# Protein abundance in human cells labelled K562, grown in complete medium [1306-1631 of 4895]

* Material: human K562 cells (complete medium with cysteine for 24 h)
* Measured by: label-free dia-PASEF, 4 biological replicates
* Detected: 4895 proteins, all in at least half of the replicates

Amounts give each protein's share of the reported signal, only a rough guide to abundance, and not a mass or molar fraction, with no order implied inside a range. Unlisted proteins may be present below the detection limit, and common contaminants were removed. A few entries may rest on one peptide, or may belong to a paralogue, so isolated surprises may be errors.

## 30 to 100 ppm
* AAMP
* ABCE1
* ABI1
* ACBD6
* ACTR2
* ADAR
* ADD1
* ADI1
* AFDN
* AGFG1
* AIF1
* AIMP2
* AKAP9
* AKR1C1
* AKT1S1
* ALDH1A2
* AMPD2
* ANKHD1
* ANXA7
* AP2B1
* AP2S1
* ARFGAP1
* ARHGEF2
* ARID1A
* ARID3A
* ARK2N
* ARL3
* ARPC1B
* ARPC3
* ARPC5
* ATP1B3
* ATP5MK
* ATP6V1B2
* ATXN2
* BAG1
* BCCIP
* BCL7A
* BIRC5
* BLVRA
* BMP2K
* BORCS7
* BRK1
* BUD13
* BZW2
* C1orf50
* C1orf52
* C2orf49
* CAD
* CAPG
* CAPN1
* CASP3
* CCDC117
* CCDC137
* CCDC22
* CDCA3
* CDCA5
* CDKN2C
* CGGBP1
* CHCHD1
* CHERP
* CIAO1
* CIAO2B
* CNDP2
* COPB1
* COPE
* COPRS
* COX19
* COX7C
* CRCP
* CRK
* CSNK2B
* CTH
* CTPS1
* CTSA
* CUL4B
* CYRIB
* DCTN6
* DDX1
* DDX39A
* DDX5
* DIAPH1
* DKC1
* DNAJA1
* DNTTIP2
* DSTN
* DYNC1H1
* E2F4
* EBNA1BP2
* EDC4
* EIF2S3
* EIF3K
* EIF3M
* EIF4A2
* ELOF1
* EML2
* EPS15
* ETFA
* EXOSC8
* FAF1
* FAH
* FAM117A
* FAM204A
* FGFR1OP2
* FLOT2
* FLYWCH2
* FTSJ3
* GAR1
* GATC
* GCC2
* GCLM
* GCN1
* GFPT1
* GGCT
* GINS4
* GLRX
* GLUL
* GM2A
* GNAI2
* GNB1
* GOLGA4
* GOLGA5
* GOT2
* GPKOW
* GSR
* GTF2I
* HMG20A
* HNRNPH2
* HNRNPUL2
* HP1BP3
* HPCAL1
* HSD17B10
* HUWE1
* IFITM3
* IPO5
* ISCA2
* JUN
* JUND
* KARS1
* KIAA1143
* KNL1
* KPNA4
* LAMTOR1
* LARP4
* LIN28B
* LIN7C
* LRPAP1
* LRRC47
* LSM14A
* LSM4
* LUC7L3
* LYPLA2
* MAP1A
* MAPRE3
* MAT2B
* MED10
* MED21
* MED28
* MED29
* MED4
* MEPCE
* MESD
* MIS18A
* MLLT11
* MNAT1
* MRPS23
* MSRB2
* MVD
* NAA10
* NAA15
* NBN
* NCAPH
* NCBP2
* NCBP3
* NDUFA7
* NDUFB1
* NFX1
* NHERF2
* NHSL3
* NLE1
* NOP2
* NOP53
* NPEPPS
* NUDT21
* NUDT3
* NUDT4
* NUDT9
* NUMA1
* NUP107
* NUP43
* OLA1
* OTUD5
* OTUD6B
* OXSR1
* PDCD10
* PDCL
* PFKP
* PGLS
* PGM2
* PGM3
* PHAX
* PHB1
* PHF6
* PKP3
* PLEC
* PLOD3
* PMF1
* PML
* POLD1
* POLE4
* POLR2C
* POLR3G
* PPAT
* PPID
* PPIG
* PPM1A
* PPM1B
* PPP1R11
* PPP1R14C
* PPP1R18
* PPP1R8
* PPP6R3
* PRPF19
* PSMD3
* PSMD8
* PSME2
* PTPN1
* PUF60
* PUM1
* QRICH1
* RAB27A
* RAB7A
* RABGAP1
* RALY
* RAMAC
* RANGAP1
* RBIS
* RBM10
* RBM28
* RBM38
* RFC2
* RFESD
* RHOG
* RILPL1
* RNPEP
* RNPS1
* RPL32
* RPRD1B
* RPS23
* RPS26
* RRP1B
* RSL24D1
* RTRAF
* S100A1
* S100A4
* SDE2
* SDHAF4
* SDHB
* SEC24C
* SEPTIN11
* SEPTIN9
* SERF2
* SFN
* SFXN1
* SGTB
* SHMT2
* SHTN1
* SLAIN2
* SNAPIN
* SNRNP200
* SNRNP40
* SNRPD1
* SNX9
* SPAG5
* SRP68
* SRRM1
* SRRT
* STIM1
* STK26
* STUB1
* STXBP2
* SUPT4H1
* SUPT5H
* SYF2
* SYNCRIP
* TAF10
* TAL1
* TCF12
* TES
* THOC3
* THOC7
* THUMPD1
* TMF1
* TNPO3
* TOMM22
* TOMM6
* TOR1AIP1
* TP53BP1
* TPP1
* TSC22D1
* TSC22D2
* TSN
* TSR2
* TXNRD1
* U2SURP
* UBA6
* UBE2M
* UFC1
* UFD1
* UQCC2
* URI1
* USF1
* USP10
* USP15
* VPS26A
* VPS37C
* WASHC3
* WDR55
* WIPF2
* YLPM1
* YTHDF3
* ZC3H14
* ZC3H18
* ZFP91
* ZFYVE19
* ZNF346
* ZWINT